Title: Brassica napus inner cotyledon proteins at seed maturation versus late storage

Inner cotyledons of oilseed rape seeds (cultivar Express 617) were compared between the late storage stage and the maturation stage. During maturation, seeds stop accumulating reserves, lose water and become desiccation tolerant before dormancy.

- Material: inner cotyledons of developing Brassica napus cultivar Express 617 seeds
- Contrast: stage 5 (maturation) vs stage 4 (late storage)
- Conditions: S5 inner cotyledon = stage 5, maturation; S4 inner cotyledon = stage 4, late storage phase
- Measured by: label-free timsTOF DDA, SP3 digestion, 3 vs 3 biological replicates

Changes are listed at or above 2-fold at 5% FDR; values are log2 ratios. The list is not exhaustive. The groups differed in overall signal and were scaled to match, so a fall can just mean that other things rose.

Of 9910 proteins compared, 55 were higher and 56 lower in “S5 inner cotyledon” than in “S4 inner cotyledon”.

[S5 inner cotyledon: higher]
gene_or_accession	name	log2_fold_change	replicates_agreeing
C01p42890.1_BnaDAR	XP_013672510.1 jacalin-related lectin 36-like	+6.1	3/3
A03p49170.1_BnaDAR	XP_009136699.2 pyruvate, phosphate dikinase 1, chloroplastic	+4.3	3/3
A02p11900.1_BnaDAR	XP_009127250.1 low-temperature-induced 65 kDa protein	+4.2	3/3
A03p44290.1_BnaDAR		+4.1	3/3
A06p10970.1_BnaDAR	XP_013641447.1 jacalin-related lectin 36	+3.9	3/3
A04p19460.1_BnaDAR		+3.7	3/3
C08p28400.1_BnaDAR	XP_013663092.1 protein fluG-like	+3.6	3/3
C03p90390.1_BnaDAR	XP_013724788.1 myrosinase-binding protein 2-like	+3.4	3/3
A05p17750.1_BnaDAR	XP_013732905.1 epithiospecifier protein	+3.2	3/3
C03p90380.1_BnaDAR	XP_013724781.1 myrosinase-binding protein 2-like	+3.1	3/3
C04p56650.1_BnaDAR	XP_013720442.1 protein STRICTOSIDINE SYNTHASE-LIKE 9-like	+3.0	3/3
C01p28900.1_BnaDAR	ABB55260.1 late embryogenesis-abundant protein	+2.9	3/3
A07p40110.1_BnaDAR	XP_009106088.1 chaperone protein ClpB1	+2.9	3/3
C05p50760.1_BnaDAR	XP_013694015.1 late embryogenesis abundant protein 76-like	+2.8	3/3
A01p27200.1_BnaDAR		+2.6	3/3
A04p06430.1_BnaDAR	XP_013695746.1 late embryogenesis abundant protein At3g53040-like	+2.5	3/3
A05p32300.1_BnaDAR	XP_013749583.1 late embryogenesis abundant protein, group 3	+2.5	3/3
A08p02460.1_BnaDAR	XP_013655534.1 myrosinase-binding protein 2	+2.4	3/3
A04p32280.1_BnaDAR	No Annotation	+2.3	3/3
A03p40220.1_BnaDAR	XP_013736515.1 late embryogenesis abundant protein D-29	+2.2	3/3
C04p17510.1_BnaDAR	XP_013692570.1 heat shock 70 kDa protein 8	+2.1	3/3
A08p31430.1_BnaDAR	XP_009110463.1 heat shock 70 kDa protein 5	+2.1	3/3
A09p10080.1_BnaDAR	XP_009112289.1 dehydrin Rab18	+2.0	3/3
A01p38420.1_BnaDAR	XP_009115323.1 late embryogenesis abundant protein 76	+1.9	3/3
A06p10960.1_BnaDAR	XP_018515059.2 beta-glucosidase 19-like	+1.8	3/3
A01p37800.1_BnaDAR		+1.1	3/3

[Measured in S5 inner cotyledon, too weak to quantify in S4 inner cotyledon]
id	protein_name	replicates_detected
A03p15730.1_BnaDAR	XP_033144079.1 low-temperature-induced 65 kDa protein-like isoform X2	3/3
A03p11210.1_BnaDAR		3/3
C05p40670.1_BnaDAR	XP_013638462.1 late embryogenesis abundant protein D-34-like	3/3
A09p14960.1_BnaDAR	XP_013661541.1 putative cell division cycle ATPase isoform X1	3/3
C01p41670.1_BnaDAR	XP_013641965.1 vicilin-like seed storage protein At3g22640	3/3
C03p18370.1_BnaDAR	XP_013688707.1 low-temperature-induced 65 kDa protein-like isoform X2	3/3
C01p20640.1_BnaDAR	XP_013638033.1 23.6 kDa heat shock protein, mitochondrial	3/3
C03p70550.1_BnaDAR	No Annotation	3/3
C03p48910.1_BnaDAR	XP_013627419.1 late embryogenesis abundant protein, group 3-like	3/3
C02p19900.1_BnaDAR	XP_013713075.1 low-temperature-induced 65 kDa protein-like	3/3
A02p36030.1_BnaDAR		3/3
A01p32510.1_BnaDAR	XP_009108737.1 vicilin-like seed storage protein At3g22640	3/3
C04p02590.1_BnaDAR	No Annotation	3/3
C09p02070.1_BnaDAR	XP_013609136.1 glutathione S-transferase F3-like	3/3
C05p40750.1_BnaDAR	XP_022550342.1 late embryogenesis abundant protein 31	3/3
C02p64970.1_BnaDAR	XP_013618617.1 dehydrin Rab18-like	3/3
A10p25740.1_BnaDAR	XP_009121890.1 17.6 kDa class II heat shock protein	3/3
A02p39680.1_BnaDAR		3/3
A05p21400.1_BnaDAR		3/3
C03p13340.1_BnaDAR	XP_013680744.1 18.1 kDa class I heat shock protein	3/3
A06p30940.1_BnaDAR	XP_009150496.1 nitronate monooxygenase	3/3
A01p10930.1_BnaDAR	XP_009132293.1 periodic tryptophan protein 1 homolog	3/3
A05p02180.1_BnaDAR	No Annotation	3/3
C04p68870.1_BnaDAR	No Annotation	3/3
A07p28080.1_BnaDAR	XP_009104631.1 alcohol dehydrogenase class-P isoform X1	3/3
C05p14230.1_BnaDAR	XP_013692504.1 heat shock 70 kDa protein 5-like	3/3
C03p80090.1_BnaDAR	No Annotation	3/3
A05p26270.1_BnaDAR	XP_009145325.1 late embryogenesis abundant protein 31	3/3
C05p01390.1_BnaDAR	XP_013584730.1 importin subunit alpha-6	3/3

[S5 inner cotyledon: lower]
gene_or_accession	name	log2_fold_change	replicates_agreeing
A01p39290.1_BnaDAR		-4.2	3/3
C03p24770.1_BnaDAR	XP_013723918.1 acetyl-coenzyme A carboxylase carboxyl transferase subunit alpha, chloroplastic-like isoform X1	-4.0	3/3
A02p25310.1_BnaDAR		-3.9	3/3
A08p16910.1_BnaDAR	XP_013656186.1 4-hydroxy-3-methylbut-2-enyl diphosphate reductase, chloroplastic	-3.9	3/3
A10p22820.1_BnaDAR	XP_013667597.1 stearoyl-[acyl-carrier-protein] 9-desaturase 5, chloroplastic-like	-3.8	3/3
A08p14460.1_BnaDAR		-3.8	3/3
A02p17730.1_BnaDAR	XP_013691557.1 patellin-1-like	-3.8	3/3
A06p23290.1_BnaDAR		-3.7	3/3
A07p36130.1_BnaDAR		-3.7	3/3
A06p16940.1_BnaDAR	XP_009149574.1 pyrophosphate--fructose 6-phosphate 1-phosphotransferase subunit alpha 1	-3.7	3/3
A05p00520.1_BnaDAR	XP_013747529.1 probable glutamyl endopeptidase, chloroplastic isoform X1	-3.4	3/3
A10p05100.1_BnaDAR	XP_009119063.1 ATP-dependent zinc metalloprotease FTSH 8, chloroplastic	-3.4	3/3
A05p39910.1_BnaDAR	XP_009146970.1 chlorophyll a-b binding protein CP29.2, chloroplastic	-3.1	3/3
A05p14690.1_BnaDAR	XP_013748740.1 ATP-dependent zinc metalloprotease FTSH 2, chloroplastic	-3.1	3/3
C07p39740.1_BnaDAR	XP_013703693.1 sucrose synthase 2	-2.8	3/3
A08p07970.1_BnaDAR	XP_009107907.1 acetyl-CoA carboxylase 1	-2.7	3/3
A08p24700.1_BnaDAR	XP_009109617.1 pyruvate dehydrogenase E1 component subunit beta-2, chloroplastic isoform X2	-2.6	3/3
A09p02190.1_BnaDAR	XP_009111256.1 photosystem I reaction center subunit II-1, chloroplastic	-2.6	3/3
A06p09480.1_BnaDAR	XP_009148623.2 pyrophosphate--fructose 6-phosphate 1-phosphotransferase subunit beta 1	-2.5	3/3
A10p00800.1_BnaDAR	XP_013666346.1 pyruvate dehydrogenase E1 component subunit alpha-3, chloroplastic isoform X1	-2.5	3/3
A05p08780.1_BnaDAR	XP_009143533.1 phenylalanine ammonia-lyase 1	-2.4	3/3
A07p42210.1_BnaDAR	XP_013717969.1 pyrophosphate--fructose 6-phosphate 1-phosphotransferase subunit alpha 2	-2.4	3/3
A04p18560.1_BnaDAR	XP_009140530.1 NADP-dependent glyceraldehyde-3-phosphate dehydrogenase	-2.0	3/3
A02p11490.1_BnaDAR		-1.8	3/3
C04p09620.1_BnaDAR	XP_013650239.1 acetyl-coenzyme A carboxylase carboxyl transferase subunit alpha, chloroplastic	-1.7	3/3
A06p23220.1_BnaDAR		-1.6	3/3

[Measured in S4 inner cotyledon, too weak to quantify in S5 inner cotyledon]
id	protein	replicates_detected
C05p38190.1_BnaDAR	XP_013586654.1 granule-bound starch synthase 1, chloroplastic/amyloplastic	3/3
C05p57840.1_BnaDAR	XP_013585643.1 phenylalanine ammonia-lyase 4 isoform X2	3/3
A01p19070.1_BnaDAR		3/3
A05p25820.1_BnaDAR	XP_009145251.1 ATP sulfurylase 1, chloroplastic isoform X2	3/3
A10p13290.1_BnaDAR	XP_013611355.1 L-arabinokinase	3/3
A07p43280.1_BnaDAR	XP_009106452.1 2,3-bisphosphoglycerate-dependent phosphoglycerate mutase	3/3
A10p01090.1_BnaDAR	XP_013666368.1 protoporphyrinogen oxidase 1, chloroplastic	3/3
A10p28100.1_BnaDAR	XP_013715671.1 flavonol synthase/flavanone 3-hydroxylase	3/3
A03p46450.1_BnaDAR	XP_013672929.1 calcium sensing receptor, chloroplastic	3/3
A03p40940.1_BnaDAR	XP_009135608.2 protein DMR6-LIKE OXYGENASE 1-like	3/3
A03p03060.1_BnaDAR	XP_013708484.1 cytosolic sulfotransferase 15-like	3/3
A10p12500.1_BnaDAR		3/3
A01p25340.1_BnaDAR	AJF23151.1 SH11 acetohydroxyacid synthase	3/3
A01p13310.1_BnaDAR		3/3
C04p07330.1_BnaDAR	XP_013637280.1 chlorophyll a-b binding protein CP29.3, chloroplastic	3/3
A06p23280.1_BnaDAR		3/3
C03p53820.1_BnaDAR	XP_022555371.1 aldehyde dehydrogenase family 2 member C4-like	3/3
A01p11690.1_BnaDAR	XP_013734006.1 bifunctional aspartokinase/homoserine dehydrogenase 2, chloroplastic	3/3
A02p37770.1_BnaDAR	XP_013699492.1 3-ketoacyl-CoA thiolase 5, peroxisomal isoform X1	3/3
A07p26610.1_BnaDAR	XP_009104454.2 ADP,ATP carrier protein 1, chloroplastic	3/3
A02p24310.1_BnaDAR		3/3
A05p03730.1_BnaDAR	XP_013717517.1 biotin synthase, mitochondrial-like	3/3
A09p46290.1_BnaDAR	XP_009116020.2 phenylalanine ammonia-lyase 2	3/3
C09p10300.1_BnaDAR	XP_013710641.1 4-alpha-glucanotransferase DPE1, chloroplastic/amyloplastic	3/3
A06p28430.1_BnaDAR	XP_009150123.2 ribonuclease TUDOR 2	3/3
A02p02120.1_BnaDAR	XP_013688319.1 cycloartenol-C-24-methyltransferase-like	3/3
A09p35010.1_BnaDAR	XP_013644554.1 bifunctional aspartokinase/homoserine dehydrogenase 1, chloroplastic	3/3
C04p40750.1_BnaDAR	KHN00936.1 SEC12-like protein 1	3/3
C03p06760.1_BnaDAR	XP_013628826.1 glucose-6-phosphate 1-dehydrogenase 2, chloroplastic	3/3
A02p16440.1_BnaDAR		3/3

The proteins that rise are typical of seed desiccation: several late embryogenesis abundant proteins, dehydrin Rab18, low-temperature-induced 65 kDa proteins and heat shock chaperones. Myrosinase-binding proteins, jacalin-related lectins and epithiospecifier protein, which belong to the glucosinolate defence system, rise as well. Enzymes of fatty acid synthesis (acetyl-CoA carboxylase subunits, stearoyl-ACP desaturase, pyruvate dehydrogenase), glycolysis and the photosynthetic apparatus fall, as reserve synthesis and greening shut down.